## Equus caballus COP9 signalosome subunit 2 (COPS2)

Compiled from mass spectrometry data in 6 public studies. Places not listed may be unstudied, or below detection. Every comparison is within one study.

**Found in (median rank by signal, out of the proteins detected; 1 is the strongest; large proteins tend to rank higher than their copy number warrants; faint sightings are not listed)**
- right ventricle | #700 of 4600 (1 study)
- myofibroblasts | #620 of 3200 (1 study)
- right atrium | #1000 of 3900 (2 studies, 650 to 1400)
- left ventricle | #1000 of 3600 (2 studies, 710 to 1300)
- left atrium | #1200 of 3100 (3 studies, 750 to 1300)
- superficial digital flexor tendon | #1500 of 4600 (1 study)
- deep digital flexor tendon | #1600 of 3900 (1 study)
- articular cartilage | #1400 of 3000 (1 study)
- common digital extensor tendon | #1700 of 3800 (1 study)